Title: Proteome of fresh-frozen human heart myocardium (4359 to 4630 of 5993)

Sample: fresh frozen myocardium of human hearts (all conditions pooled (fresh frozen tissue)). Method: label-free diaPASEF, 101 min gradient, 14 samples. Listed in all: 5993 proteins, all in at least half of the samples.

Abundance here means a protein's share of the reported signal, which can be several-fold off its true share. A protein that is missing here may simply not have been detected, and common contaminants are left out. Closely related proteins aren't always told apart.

Symbol	Protein name	Amount (ppm)	Detected in
NAA35	N-alpha-acetyltransferase 35, NatC auxiliary subunit	8.6	14/14
LSM14B	Protein LSM14 homolog B	8.6	14/14
ADAMTSL5	ADAMTS-like protein 5	8.5	11/14
TOMM34	Mitochondrial import receptor subunit TOM34	8.5	11/14
SMARCE1	SWI/SNF-related matrix-associated actin-dependent regulator of chromatin subfamily E member 1	8.5	14/14
DOCK2	Dedicator of cytokinesis protein 2	8.5	14/14
USP13	Ubiquitin carboxyl-terminal hydrolase 13	8.5	14/14
SDHAF3	Succinate dehydrogenase assembly factor 3, mitochondrial	8.5	14/14
CASP1	Caspase-1	8.5	14/14
HVCN1	Voltage-gated hydrogen channel 1	8.5	14/14
UBE2L6	Ubiquitin/ISG15-conjugating enzyme E2 L6	8.5	14/14
MCMBP	Mini-chromosome maintenance complex-binding protein	8.5	14/14
TRAPPC9	Trafficking protein particle complex subunit 9	8.5	14/14
SLC25A26	Mitochondrial S-adenosylmethionine carrier protein	8.5	11/14
AK6	Adenylate kinase isoenzyme 6	8.5	13/14
RCSD1	CapZ-interacting protein	8.5	14/14
APOM	Apolipoprotein M	8.5	13/14
HDDC3	Guanosine-3',5'-bis(diphosphate) 3'-pyrophosphohydrolase MESH1	8.5	13/14
TM9SF4	Transmembrane 9 superfamily member 4	8.4	14/14
LIMS3/LIMS4	LIM and senescent cell antigen-like-containing domain protein 3	8.4	12/14
SELENOH	Selenoprotein H	8.4	14/14
SYVN1	E3 ubiquitin-protein ligase synoviolin	8.4	12/14
JPT1	Jupiter microtubule associated homolog 1	8.4	9/14
MVD	Diphosphomevalonate decarboxylase	8.4	14/14
SSH3	Protein phosphatase Slingshot homolog 3	8.4	14/14
IKBIP	Inhibitor of nuclear factor kappa-B kinase-interacting protein	8.4	14/14
SART1	U4/U6.U5 tri-snRNP-associated protein 1	8.4	14/14
NDE1	Nuclear distribution protein nudE homolog 1	8.4	14/14
CORO7	Coronin-7	8.4	14/14
PLCG2	1-phosphatidylinositol 4,5-bisphosphate phosphodiesterase gamma-2	8.4	14/14
LPCAT4	Lysophospholipid acyltransferase LPCAT4	8.4	14/14
ACAP2	Arf-GAP with coiled-coil, ANK repeat and PH domain-containing protein 2	8.4	14/14
DCLK2	Serine/threonine-protein kinase DCLK2	8.4	14/14
HLA-F	HLA class I histocompatibility antigen, alpha chain F	8.3	14/14
SNAPIN	SNARE-associated protein Snapin	8.3	14/14
RNF114	E3 ubiquitin-protein ligase RNF114	8.3	10/14
MMP8	Neutrophil collagenase	8.3	14/14
SCRIB	Protein scribble homolog	8.3	14/14
TCEA1	Transcription elongation factor A protein 1	8.3	14/14
PPP1R14C	Protein phosphatase 1 regulatory subunit 14C	8.3	12/14
PLCB3	1-phosphatidylinositol 4,5-bisphosphate phosphodiesterase beta-3	8.3	14/14
COG3	Conserved oligomeric Golgi complex subunit 3	8.2	14/14
RBM12B	RNA-binding protein 12B	8.2	14/14
NUDT1	Oxidized purine nucleoside triphosphate hydrolase	8.2	14/14
SHPK	Sedoheptulokinase	8.2	12/14
ADAM17	Disintegrin and metalloproteinase domain-containing protein 17	8.2	14/14
ZRANB2	Zinc finger Ran-binding domain-containing protein 2	8.2	12/14
TRMT11	tRNA (guanine(10)-N(2))-methyltransferase TRMT11	8.2	14/14
TAOK1	Serine/threonine-protein kinase TAO1	8.2	14/14
CNKSR3	Connector enhancer of kinase suppressor of ras 3	8.2	13/14
SELENOM	Selenoprotein M	8.2	13/14
TTC21B	Tetratricopeptide repeat protein 21B	8.2	9/14
CDC123	Translation initiation factor eIF2 assembly protein	8.2	14/14
RBM22	Pre-mRNA-splicing factor RBM22	8.2	14/14
ESRRA	Steroid hormone receptor ERR1	8.2	14/14
DPY30	Protein dpy-30 homolog	8.2	10/14
RBCK1	RanBP-type and C3HC4-type zinc finger-containing protein 1	8.1	14/14
RAB34	Ras-related protein Rab-34	8.1	14/14
WWC3	Protein WWC3	8.1	14/14
BCAS3	BCAS3 microtubule associated cell migration factor	8.1	14/14
GTF2F2	General transcription factor IIF subunit 2	8.1	14/14
PCK2	Phosphoenolpyruvate carboxykinase [GTP], mitochondrial	8.1	14/14
MYO1E	Unconventional myosin-Ie	8.1	14/14
GAK	Cyclin-G-associated kinase	8.1	14/14
NADSYN1	Glutamine-dependent NAD(+) synthetase	8.1	14/14
CBLB	E3 ubiquitin-protein ligase CBL-B	8.1	14/14
COA4	Cytochrome c oxidase assembly factor 4 homolog, mitochondrial	8.1	14/14
PI16	Peptidase inhibitor 16	8.1	13/14
MTTP	Microsomal triglyceride transfer protein large subunit	8.1	14/14
PSMG2	Proteasome assembly chaperone 2	8.1	14/14
RAD21	Double-strand-break repair protein rad21 homolog	8.1	14/14
ZFYVE19	Abscission/NoCut checkpoint regulator	8.1	13/14
AAR2	Protein AAR2 homolog	8.1	14/14
PURB	Transcriptional regulator protein Pur-beta	8.1	14/14
AHNAK2	Protein AHNAK2	8.1	9/14
TBC1D13	TBC1 domain family member 13	8.1	14/14
ASCC2	Activating signal cointegrator 1 complex subunit 2	8	14/14
NEGR1	Neuronal growth regulator 1	8	14/14
FBXL8	F-box/LRR-repeat protein 8	8	14/14
AMDHD2	N-acetylglucosamine-6-phosphate deacetylase	8	13/14
CTH	Cystathionine gamma-lyase	8	10/14
P4HA2	Prolyl 4-hydroxylase subunit alpha-2	8	14/14
GIGYF2	GRB10-interacting GYF protein 2	8	14/14
SLC30A7	Zinc transporter 7	8	14/14
TRPT1	tRNA 2'-phosphotransferase 1	8	14/14
NHLRC3	NHL repeat-containing protein 3	8	14/14
CCAR1	Cell division cycle and apoptosis regulator protein 1	8	14/14
KLKB1	Plasma kallikrein	8	14/14
MYEF2	Myelin expression factor 2	8	14/14
NT5DC2	5'-nucleotidase domain-containing protein 2	8	14/14
BRCC3	Lys-63-specific deubiquitinase BRCC36	8	14/14
ARHGAP25	Rho GTPase-activating protein 25	8	14/14
PPP6R2	Serine/threonine-protein phosphatase 6 regulatory subunit 2	8	14/14
PARP9	Protein mono-ADP-ribosyltransferase PARP9	8	14/14
PPM1G	Protein phosphatase 1G	8	14/14
PPCDC	Phosphopantothenoylcysteine decarboxylase	8	14/14
METTL15	12S rRNA N(4)-cytidine methyltransferase METTL15	8	14/14
ZFAND1	AN1-type zinc finger protein 1	8	14/14
PDLIM2	PDZ and LIM domain protein 2	7.9	11/14
SYMPK	Symplekin	7.9	14/14
S100P	Protein S100-P	7.9	14/14
COMMD6	COMM domain-containing protein 6	7.9	14/14
CPSF2	Cleavage and polyadenylation specificity factor subunit 2	7.9	14/14
PPFIA1	Liprin-alpha-1	7.9	14/14
BET1	BET1 homolog	7.9	10/14
CASP10	Caspase-10	7.9	13/14
FAM118B	Protein FAM118B	7.9	10/14
UMPS	Uridine 5'-monophosphate synthase	7.9	14/14
EML3	Echinoderm microtubule-associated protein-like 3	7.9	14/14
NBEA	Neurobeachin	7.9	14/14
MARCHF6	E3 ubiquitin-protein ligase MARCHF6	7.9	11/14
GPCPD1	Glycerophosphocholine phosphodiesterase GPCPD1	7.9	14/14
ADO	2-aminoethanethiol dioxygenase	7.9	14/14
SESTD1	SEC14 domain and spectrin repeat-containing protein 1	7.9	14/14
GORASP1	Golgi reassembly-stacking protein 1	7.9	13/14
DUSP23	Dual specificity protein phosphatase 23	7.8	14/14
PNKP	Bifunctional polynucleotide phosphatase/kinase	7.8	14/14
FHIP2A	FHF complex subunit HOOK interacting protein 2A	7.8	14/14
DIAPH2	Protein diaphanous homolog 2	7.8	14/14
TTC27	Tetratricopeptide repeat protein 27	7.8	14/14
MRS2	Magnesium transporter MRS2 homolog, mitochondrial	7.8	14/14
XIAP	E3 ubiquitin-protein ligase XIAP	7.8	13/14
IQSEC1	IQ motif and SEC7 domain-containing protein 1	7.8	13/14
RAB28	Ras-related protein Rab-28	7.8	11/14
BHMT2	S-methylmethionine--homocysteine S-methyltransferase BHMT2	7.8	9/14
NOA1	Nitric oxide-associated protein 1	7.8	14/14
RAE1	mRNA export factor RAE1	7.8	14/14
FRMD8	FERM domain-containing protein 8	7.8	14/14
PUM1	Pumilio homolog 1	7.8	14/14
NAA30	N-alpha-acetyltransferase 30	7.8	14/14
ATXN3	Ataxin-3	7.8	14/14
ZFYVE16	Zinc finger FYVE domain-containing protein 16	7.8	14/14
BCL2	Apoptosis regulator Bcl-2	7.7	11/14
TXNDC15	Thioredoxin domain-containing protein 15	7.7	14/14
KIF13B	Kinesin-like protein KIF13B	7.7	14/14
NCOA5	Nuclear receptor coactivator 5	7.7	11/14
PLEKHO2	Pleckstrin homology domain-containing family O member 2	7.7	14/14
RAC2	Ras-related C3 botulinum toxin substrate 2	7.7	13/14
SMYD3	Histone-lysine N-methyltransferase SMYD3	7.7	13/14
C4BPB	C4b-binding protein beta chain	7.7	10/14
IGHV2-70D	Immunoglobulin heavy variable 2-70D	7.7	10/14
NAV1	Neuron navigator 1	7.7	14/14
MIF4GD	MIF4G domain-containing protein	7.7	14/14
CCDC80	Coiled-coil domain-containing protein 80	7.7	11/14
BCHE	Cholinesterase	7.7	14/14
IGKV2-40/IGKV2D-40	Immunoglobulin kappa variable 2-40	7.7	13/14
FPGS	Folylpolyglutamate synthase, mitochondrial	7.7	13/14
MYOT	Myotilin	7.7	14/14
CDC23	Cell division cycle protein 23 homolog	7.6	14/14
PSMG3	Proteasome assembly chaperone 3	7.6	14/14
CEP170	Centrosomal protein of 170 kDa	7.6	14/14
RETREG3	Reticulophagy regulator 3	7.6	11/14
DHX29	ATP-dependent RNA helicase DHX29	7.6	14/14
CNOT3	CCR4-NOT transcription complex subunit 3	7.6	11/14
STEAP3	Metalloreductase STEAP3	7.6	11/14
GALNT17	Polypeptide N-acetylgalactosaminyltransferase 17	7.6	14/14
NFYC	Nuclear transcription factor Y subunit gamma	7.6	14/14
TMEM63B	Mechanosensitive cation channel TMEM63B	7.6	12/14
AGAP3	Arf-GAP with GTPase, ANK repeat and PH domain-containing protein 3	7.6	14/14
PIGR	Polymeric immunoglobulin receptor	7.6	13/14
SDF2L1	Stromal cell-derived factor 2-like protein 1	7.6	11/14
MAP3K5	Mitogen-activated protein kinase kinase kinase 5	7.6	14/14
DTX3L	E3 ubiquitin-protein ligase DTX3L	7.6	14/14
SRSF11	Serine/arginine-rich splicing factor 11	7.6	11/14
HABP2	Factor VII-activating protease	7.6	9/14
PPP1R21	Protein phosphatase 1 regulatory subunit 21	7.6	14/14
TSC22D2	TSC22 domain family protein 2	7.6	14/14
MTA2	Metastasis-associated protein MTA2	7.5	14/14
SLC2A3	Solute carrier family 2, facilitated glucose transporter member 3	7.5	13/14
LAS1L	Ribosomal biogenesis protein LAS1L	7.5	14/14
ZC3H7B	Zinc finger CCCH domain-containing protein 7B	7.5	14/14
RARRES2	Retinoic acid receptor responder protein 2	7.5	10/14
SLC9A1	Sodium/hydrogen exchanger 1	7.5	13/14
SLC9A6	Sodium/hydrogen exchanger 6	7.5	14/14
VWA5A	von Willebrand factor A domain-containing protein 5A	7.5	14/14
OCRL	Inositol polyphosphate 5-phosphatase OCRL	7.5	14/14
SMPD4	Sphingomyelin phosphodiesterase 4	7.5	12/14
GDAP1	Ganglioside-induced differentiation-associated protein 1	7.5	14/14
LMOD3	Leiomodin-3	7.5	14/14
CLPTM1L	Lipid scramblase CLPTM1L	7.5	14/14
AFG2A	ATPase family gene 2 protein homolog A	7.5	14/14
AACS	Acetoacetyl-CoA synthetase	7.5	10/14
RRAGD	Ras-related GTP-binding protein D	7.5	14/14
VPS13D	Intermembrane lipid transfer protein VPS13D	7.5	14/14
FBXL18	F-box/LRR-repeat protein 18	7.4	14/14
ABTB2	Ankyrin repeat and BTB/POZ domain-containing protein 2	7.4	14/14
ITGA9	Integrin alpha-9	7.4	14/14
USP2	Ubiquitin carboxyl-terminal hydrolase 2	7.4	11/14
MINPP1	Multiple inositol polyphosphate phosphatase 1	7.4	14/14
TRIM26	Tripartite motif-containing protein 26	7.4	14/14
MRPL52	Large ribosomal subunit protein mL52	7.4	11/14
DNAJC21	DnaJ homolog subfamily C member 21	7.4	12/14
TEX264	Testis-expressed protein 264	7.4	13/14
LGALS9	Galectin-9	7.4	14/14
VTI1B	Vesicle transport through interaction with t-SNAREs homolog 1B	7.4	14/14
GGA2	ADP-ribosylation factor-binding protein GGA2	7.4	14/14
ADPGK	ADP-dependent glucokinase	7.4	14/14
PTCD2	Pentatricopeptide repeat-containing protein 2, mitochondrial	7.4	13/14
COBLL1	Cordon-bleu protein-like 1	7.4	13/14
PDE2A	cGMP-dependent 3',5'-cyclic phosphodiesterase	7.4	14/14
SBF1	Myotubularin-related protein 5	7.4	12/14
DIS3L2	DIS3-like exonuclease 2	7.4	14/14
C1QTNF1	Complement C1q tumor necrosis factor-related protein 1	7.4	12/14
ZNG1B/ZNG1A	Zinc-regulated GTPase metalloprotein activator 1B	7.3	14/14
KIF1B	Kinesin-like protein KIF1B	7.3	14/14
SIPA1L2	Signal-induced proliferation-associated 1-like protein 2	7.3	14/14
SLC1A4	Neutral amino acid transporter A	7.3	11/14
SLC25A19	Mitochondrial thiamine pyrophosphate carrier	7.3	11/14
PYROXD1	Pyridine nucleotide-disulfide oxidoreductase domain-containing protein 1	7.3	13/14
STK33	Serine/threonine-protein kinase 33	7.3	14/14
IWS1	Protein IWS1 homolog	7.3	13/14
ATP2C1	Calcium-transporting ATPase type 2C member 1	7.3	12/14
DAPK2	Death-associated protein kinase 2	7.3	14/14
SLC35B2	Adenosine 3'-phospho 5'-phosphosulfate transporter 1	7.3	12/14
RNF213	E3 ubiquitin-protein ligase RNF213	7.3	14/14
USP8	Ubiquitin carboxyl-terminal hydrolase 8	7.3	14/14
KCNJ8	ATP-sensitive inward rectifier potassium channel 8	7.3	14/14
MSH2	DNA mismatch repair protein Msh2	7.3	14/14
SCYL1	N-terminal kinase-like protein	7.3	14/14
BNIP3	BCL2/adenovirus E1B 19 kDa protein-interacting protein 3	7.3	13/14
ARFGAP1	ADP-ribosylation factor GTPase-activating protein 1	7.3	14/14
PTPRE	Receptor-type tyrosine-protein phosphatase epsilon	7.3	14/14
ZBTB20	Zinc finger and BTB domain-containing protein 20	7.2	14/14
PPAT	Amidophosphoribosyltransferase	7.2	14/14
SMCR8	Guanine nucleotide exchange protein SMCR8	7.2	14/14
PLXNB1	Plexin-B1	7.2	14/14
COL8A2	Collagen alpha-2(VIII) chain	7.2	9/14
PDE1A	Dual specificity calcium/calmodulin-dependent 3',5'-cyclic nucleotide phosphodiesterase 1A	7.2	14/14
NUMBL	Numb-like protein	7.2	8/14
CALHM5	Calcium homeostasis modulator protein 5	7.2	14/14
ZFR	Zinc finger RNA-binding protein	7.2	14/14
FAM50A	Protein FAM50A	7.2	14/14
PPP2CA	Serine/threonine-protein phosphatase 2A catalytic subunit alpha isoform	7.2	14/14
CADM1	Cell adhesion molecule 1	7.2	13/14
BORCS5	BLOC-1-related complex subunit 5	7.2	13/14
MOCS3	Adenylyltransferase and sulfurtransferase MOCS3	7.2	14/14
DTNB	Dystrobrevin beta	7.2	14/14
CHN1	N-chimaerin	7.2	13/14
CPNE2	Copine-2	7.2	14/14
VIRMA	Protein virilizer homolog	7.2	14/14
RNF20	E3 ubiquitin-protein ligase BRE1A	7.2	14/14
CPEB4	Cytoplasmic polyadenylation element-binding protein 4	7.2	14/14
STAT2	Signal transducer and activator of transcription 2	7.2	14/14
TNS3	Tensin-3	7.2	14/14
FBXO30	F-box only protein 30	7.2	10/14
AKTIP	AKT-interacting protein	7.2	14/14
WASL	Actin nucleation-promoting factor WASL	7.2	13/14
DYRK1A	Dual specificity tyrosine-phosphorylation-regulated kinase 1A	7.1	14/14
GAS7	Growth arrest-specific protein 7	7.1	13/14
NCAM2	Neural cell adhesion molecule 2	7.1	14/14
MX2	Interferon-induced GTP-binding protein Mx2	7.1	14/14
METTL13	eEF1A lysine and N-terminal methyltransferase	7.1	14/14
AAAS	Aladin	7.1	14/14
ADGRE5	Adhesion G protein-coupled receptor E5	7.1	14/14
GRK2	Beta-adrenergic receptor kinase 1	7.1	14/14
PPP1R11	E3 ubiquitin-protein ligase PPP1R11	7.1	11/14
ULK3	Serine/threonine-protein kinase ULK3	7.1	14/14
CDC5L	Cell division cycle 5-like protein	7.1	14/14
HSD11B1	11-beta-hydroxysteroid dehydrogenase 1	7.1	14/14
TBC1D8	TBC1 domain family member 8	7.1	14/14
SH3D19	SH3 domain-containing protein 19	7.1	14/14
ICMT	Protein-S-isoprenylcysteine O-methyltransferase	7.1	14/14
PRPF4	U4/U6 small nuclear ribonucleoprotein Prp4	7.1	14/14
SELENOS	Selenoprotein S	7.1	9/14
FBXO44	F-box only protein 44	7.1	14/14
WDSUB1	WD repeat, SAM and U-box domain-containing protein 1	7.1	14/14
EPHA4	Ephrin type-A receptor 4	7	14/14
CRMP1	Dihydropyrimidinase-related protein 1	7	14/14
PARP4	Protein mono-ADP-ribosyltransferase PARP4	7	14/14
HIF1AN	Hypoxia-inducible factor 1-alpha inhibitor	7	14/14
PNPLA2	Patatin-like phospholipase domain-containing protein 2	7	14/14
RINT1	RAD50-interacting protein 1	7	14/14